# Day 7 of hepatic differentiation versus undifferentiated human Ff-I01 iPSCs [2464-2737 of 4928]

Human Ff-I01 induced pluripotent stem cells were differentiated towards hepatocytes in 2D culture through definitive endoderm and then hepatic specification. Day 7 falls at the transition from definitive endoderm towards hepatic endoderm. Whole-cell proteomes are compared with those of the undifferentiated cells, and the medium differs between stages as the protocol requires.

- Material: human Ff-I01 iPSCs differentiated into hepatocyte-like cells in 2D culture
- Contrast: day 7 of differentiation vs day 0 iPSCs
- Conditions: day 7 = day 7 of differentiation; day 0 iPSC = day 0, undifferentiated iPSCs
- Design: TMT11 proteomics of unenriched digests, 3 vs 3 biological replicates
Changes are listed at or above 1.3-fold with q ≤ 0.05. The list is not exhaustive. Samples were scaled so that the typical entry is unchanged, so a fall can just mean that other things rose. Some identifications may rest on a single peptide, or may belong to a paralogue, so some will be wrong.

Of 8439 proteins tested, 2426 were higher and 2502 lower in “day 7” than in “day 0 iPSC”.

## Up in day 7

| gene | fold change | replicates agreeing |
| --- | --- | --- |
| CCDC51 | 2-fold | 3/3 |
| RAP1B | 2-fold | 3/3 |
| ZNF148 | 2-fold | 3/3 |
| MED26 | 2-fold | 3/3 |
| ARSB | 2-fold | 3/3 |
| HTD2 | 2-fold | 3/3 |
| SLC38A9 | 2-fold | 3/3 |
| ADCY2 | 2-fold | 2/2 |
| FAM8A1 | 2-fold | 3/3 |
| COMMD2 | 2-fold | 3/3 |
| CUEDC1 | 2-fold | 2/2 |
| STT3A | 2-fold | 3/3 |
| PIGK | 2-fold | 3/3 |
| SUOX | 2-fold | 3/3 |
| ROMO1 | 2-fold | 3/3 |
| SLC25A3 | 2-fold | 3/3 |
| PHB1 | 2-fold | 3/3 |
| MFSD1 | 2-fold | 2/2 |
| TMEM192 | 2-fold | 3/3 |
| NXNL1 | 2-fold | 3/3 |
| ZKSCAN4 | 2-fold | 2/2 |
| PRAF2 | 2-fold | 3/3 |
| CYB5R1 | 2-fold | 3/3 |
| CCNDBP1 | 2-fold | 3/3 |
| CALR | 2-fold | 3/3 |
| OS9 | 2-fold | 3/3 |
| CHIC2 | 2-fold | 3/3 |
| COL6A2 | 2-fold | 3/3 |
| NXT1 | 2-fold | 3/3 |
| SRPRA | 2-fold | 3/3 |
| ISY1 | 2-fold | 3/3 |
| FAM3C | 2-fold | 3/3 |
| ATP9A | 2-fold | 3/3 |
| PLCH1 | 2-fold | 3/3 |
| UFL1 | 2-fold | 3/3 |
| HSD3B7 | 2-fold | 3/3 |
| RBM45 | 2-fold | 3/3 |
| CHD4 | 2-fold | 3/3 |
| LUZP1 | 2-fold | 3/3 |
| TCTN3 | 2-fold | 3/3 |
| TOMM40 | 2-fold | 3/3 |
| SCAMP2 | 2-fold | 3/3 |
| ST14 | 2-fold | 3/3 |
| GHITM | 2-fold | 3/3 |
| RAB18 | 2-fold | 3/3 |
| RAB9A | 2-fold | 3/3 |
| RPL37 | 2-fold | 3/3 |
| DKFZp566H1924 | 2-fold | 3/3 |
| ZNF189 | 2-fold | 3/3 |
| NCOA5 | 2-fold | 3/3 |
| SFRP1 | 2-fold | 3/3 |
| RFX1 | 2-fold | 3/3 |
| CDK8 | 2-fold | 3/3 |
| UTS2 | 2-fold | 3/3 |
| TNK1 | 2-fold | 3/3 |
| BCL7A | 2-fold | 3/3 |
| GPAM | 2-fold | 3/3 |
| GNS | 2-fold | 3/3 |
| ZMAT5 | 2-fold | 3/3 |
| PRDM10 | 2-fold | 3/3 |
| SUPT20H | 2-fold | 3/3 |
| SLC25A22 | 2-fold | 3/3 |
| RSPRY1 | 2-fold | 3/3 |
| MRPL55 | 2-fold | 3/3 |
| NUCB1 | 2-fold | 3/3 |
| CHD2 | 2-fold | 3/3 |
| SRSF3 | 2-fold | 3/3 |
| NEO1 | 1.9-fold | 3/3 |
| DHDDS | 1.9-fold | 3/3 |
| IL17RA | 1.9-fold | 3/3 |
| TNFRSF21 | 1.9-fold | 3/3 |
| SP1 | 1.9-fold | 3/3 |
| SCAMP4 | 1.9-fold | 3/3 |
| MBD4 | 1.9-fold | 3/3 |
| PPP1R10 | 1.9-fold | 3/3 |
| RAB5B | 1.9-fold | 3/3 |
| ATP6V0A1 | 1.9-fold | 3/3 |
| TAF1 | 1.9-fold | 3/3 |
| NPC1 | 1.9-fold | 3/3 |
| MED13L | 1.9-fold | 3/3 |
| ICMT | 1.9-fold | 3/3 |
| TSPAN9 | 1.9-fold | 3/3 |
| C19orf25 | 1.9-fold | 3/3 |
| RNF11 | 1.9-fold | 3/3 |
| IKZF4 | 1.9-fold | 2/2 |
| HOOK3 | 1.9-fold | 3/3 |
| TTC13 | 1.9-fold | 3/3 |
| ZSCAN18 | 1.9-fold | 3/3 |
| ATXN7 | 1.9-fold | 3/3 |
| ZNF613 | 1.9-fold | 2/2 |
| FRG1 | 1.9-fold | 3/3 |
| CYP4X1 | 1.9-fold | 3/3 |
| VRK2 | 1.9-fold | 3/3 |
| ARHGAP39 | 1.9-fold | 3/3 |
| ANXA3 | 1.9-fold | 3/3 |
| TMF1 | 1.9-fold | 3/3 |
| TRA2B | 1.9-fold | 3/3 |
| TOMM6 | 1.9-fold | 3/3 |
| TOX4 | 1.9-fold | 3/3 |
| RMND1 | 1.9-fold | 3/3 |
| USP30 | 1.9-fold | 3/3 |
| ATP1B3 | 1.9-fold | 3/3 |
| CLSTN3 | 1.9-fold | 3/3 |
| MLF2 | 1.9-fold | 3/3 |
| FOLR1 | 1.9-fold | 3/3 |
| SNRPE | 1.9-fold | 3/3 |
| MINPP1 | 1.9-fold | 3/3 |
| SUN1 | 1.9-fold | 3/3 |
| COL18A1 | 1.9-fold | 3/3 |
| TMEM132A | 1.9-fold | 3/3 |
| PDCD7 | 1.9-fold | 3/3 |
| SLC25A6 | 1.9-fold | 3/3 |
| TIRAP | 1.9-fold | 3/3 |
| CERS4 | 1.9-fold | 3/3 |
| CWC25 | 1.9-fold | 3/3 |
| CNP | 1.9-fold | 3/3 |
| TMEM70 | 1.9-fold | 3/3 |
| MIA3 | 1.9-fold | 3/3 |
| EXTL3 | 1.9-fold | 3/3 |
| PALS1 | 1.9-fold | 3/3 |
| TMEM222 | 1.9-fold | 3/3 |
| RNF121 | 1.9-fold | 3/3 |
| VLDLR | 1.9-fold | 3/3 |
| PEX14 | 1.9-fold | 3/3 |
| LAMA1 | 1.9-fold | 3/3 |
| STOM | 1.9-fold | 3/3 |
| HNRNPH2 | 1.9-fold | 3/3 |
| PPFIBP1 | 1.9-fold | 3/3 |
| ZFPM1 | 1.9-fold | 3/3 |
| ARMCX3 | 1.9-fold | 3/3 |
| MFSD8 | 1.9-fold | 3/3 |
| SRCAP | 1.9-fold | 3/3 |
| TNFAIP3 | 1.9-fold | 3/3 |
| TMEM205 | 1.9-fold | 3/3 |
| MXRA8 | 1.9-fold | 2/2 |
| SLC30A6 | 1.9-fold | 3/3 |
| BRPF1 | 1.9-fold | 3/3 |

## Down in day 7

| symbol | fold change | replicates agreeing |
| --- | --- | --- |
| MDN1 | 2-fold | 3/3 |
| BRAP | 2-fold | 3/3 |
| WWP2 | 2-fold | 3/3 |
| BRAT1 | 2-fold | 3/3 |
| EIF4ENIF1 | 2-fold | 3/3 |
| NCOA2 | 2-fold | 3/3 |
| RPL10 | 2-fold | 3/3 |
| PDCD6IP | 2-fold | 3/3 |
| WRN | 2-fold | 3/3 |
| HIP1 | 2-fold | 3/3 |
| RNF214 | 2-fold | 3/3 |
| AGTPBP1 | 2-fold | 3/3 |
| PSMF1 | 2-fold | 3/3 |
| ALF | 2-fold | 3/3 |
| SMYD3 | 2-fold | 3/3 |
| GNPNAT1 | 2-fold | 3/3 |
| TRIM14 | 2-fold | 3/3 |
| ABLIM1 | 2-fold | 3/3 |
| SMYD4 | 2-fold | 3/3 |
| RPSA | 2-fold | 3/3 |
| ARHGEF12 | 2-fold | 3/3 |
| PPP2R1A | 2-fold | 3/3 |
| PRMT5 | 2-fold | 3/3 |
| ANKHD1 | 2-fold | 3/3 |
| EIF2A | 2-fold | 3/3 |
| OARD1 | 2-fold | 3/3 |
| ADK | 2-fold | 3/3 |
| TSEN54 | 2-fold | 3/3 |
| ZIC2 | 2-fold | 2/2 |
| AFTPH | 2-fold | 3/3 |
| MCCC2 | 2-fold | 3/3 |
| PFKFB3 | 2-fold | 3/3 |
| AGT | 2-fold | 3/3 |
| METAP1 | 2-fold | 3/3 |
| UBA5 | 2-fold | 3/3 |
| COPS5 | 2-fold | 3/3 |
| RPAP1 | 2-fold | 3/3 |
| KCTD3 | 2-fold | 3/3 |
| EPRS1 | 2-fold | 3/3 |
| NQO1 | 2-fold | 3/3 |
| DOPEY1 | 2-fold | 3/3 |
| SORT1 | 2-fold | 3/3 |
| ARHGAP12 | 2-fold | 3/3 |
| NECTIN1 | 2-fold | 3/3 |
| PARG | 2-fold | 3/3 |
| DRG2 | 2-fold | 3/3 |
| WDR45 | 2-fold | 2/2 |
| GCLM | 2-fold | 3/3 |
| RFC2 | 2-fold | 3/3 |
| RFC3 | 2-fold | 3/3 |
| SDC2 | 2-fold | 3/3 |
| ARK2N | 2-fold | 3/3 |
| RPAP2 | 1.9-fold | 3/3 |
| MON2 | 1.9-fold | 3/3 |
| EIF4E | 1.9-fold | 3/3 |
| DNAL1 | 1.9-fold | 3/3 |
| UBLCP1 | 1.9-fold | 3/3 |
| RPL13 | 1.9-fold | 3/3 |
| LARS1 | 1.9-fold | 3/3 |
| UBE2D1 | 1.9-fold | 3/3 |
| GSTM3 | 1.9-fold | 3/3 |
| TUBGCP6 | 1.9-fold | 3/3 |
| WASHC2A | 1.9-fold | 3/3 |
| RNPEP | 1.9-fold | 3/3 |
| ZYX | 1.9-fold | 3/3 |
| EEF1A1 | 1.9-fold | 3/3 |
| PRNPIP | 1.9-fold | 3/3 |
| RACK1 | 1.9-fold | 3/3 |
| AHSA1 | 1.9-fold | 3/3 |
| LRBA | 1.9-fold | 3/3 |
| SASS6 | 1.9-fold | 3/3 |
| DYNC2H1 | 1.9-fold | 3/3 |
| FBXO22 | 1.9-fold | 3/3 |
| CTNNBIP1 | 1.9-fold | 2/2 |
| CASTOR2 | 1.9-fold | 3/3 |
| RPL19 | 1.9-fold | 3/3 |
| STMN2 | 1.9-fold | 3/3 |
| TUBGCP5 | 1.9-fold | 3/3 |
| URI1 | 1.9-fold | 3/3 |
| GSN | 1.9-fold | 3/3 |
| CLIP2 | 1.9-fold | 3/3 |
| HGH1 | 1.9-fold | 3/3 |
| DCP1B | 1.9-fold | 3/3 |
| UBE2A | 1.9-fold | 3/3 |
| CKAP2 | 1.9-fold | 3/3 |
| MEA1 | 1.9-fold | 3/3 |
| SEPT6 | 1.9-fold | 3/3 |
| CKAP5 | 1.9-fold | 3/3 |
| C11orf68 | 1.9-fold | 3/3 |
| VARS | 1.9-fold | 3/3 |
| AP3M2 | 1.9-fold | 2/2 |
| SNX6 | 1.9-fold | 3/3 |
| NIF3L1 | 1.9-fold | 3/3 |
| ATE1 | 1.9-fold | 3/3 |
| LSM1 | 1.9-fold | 3/3 |
| LGALSL | 1.9-fold | 3/3 |
| IFRD2 | 1.9-fold | 2/2 |
| RPS13 | 1.9-fold | 3/3 |
| HIF1AN | 1.9-fold | 3/3 |
| ILRUN | 1.9-fold | 3/3 |
| YTHDF3 | 1.9-fold | 3/3 |
| HEATR6 | 1.9-fold | 3/3 |
| SV2A | 1.9-fold | 3/3 |
| DNM3 | 1.9-fold | 2/2 |
| TANK | 1.9-fold | 3/3 |
| GEMIN6 | 1.9-fold | 3/3 |
| FCHO2 | 1.9-fold | 3/3 |
| MUTYH | 1.9-fold | 3/3 |
| FNTA | 1.9-fold | 3/3 |
| APEX1 | 1.9-fold | 3/3 |
| FAR2 | 1.9-fold | 3/3 |
| PDXK | 1.9-fold | 3/3 |
| KIF22 | 1.9-fold | 3/3 |
| GULP1 | 1.9-fold | 3/3 |
| YARS1 | 1.9-fold | 3/3 |
| MADD | 1.9-fold | 3/3 |
| BRAF | 1.9-fold | 3/3 |
| RPS21 | 1.9-fold | 3/3 |
| MVK | 1.9-fold | 3/3 |
| DYNLT3 | 1.9-fold | 3/3 |
| CCT4 | 1.9-fold | 3/3 |
| GFUS | 1.9-fold | 3/3 |
| MTCL1 | 1.9-fold | 3/3 |
| IFT70A | 1.9-fold | 3/3 |
| POLE4 | 1.9-fold | 3/3 |
| TNS3 | 1.9-fold | 3/3 |
| STXBP6 | 1.9-fold | 3/3 |
| SLC7A2 | 1.9-fold | 3/3 |
| TRAPPC12 | 1.9-fold | 3/3 |
| DIP2B | 1.9-fold | 3/3 |
| TALDO1 | 1.9-fold | 3/3 |
| NRBP1 | 1.9-fold | 3/3 |
| RPS12 | 1.9-fold | 3/3 |
| BARGIN | 1.9-fold | 3/3 |
| ALDH1L1 | 1.9-fold | 3/3 |
| MARS1 | 1.9-fold | 3/3 |
| CENPX | 1.9-fold | 2/2 |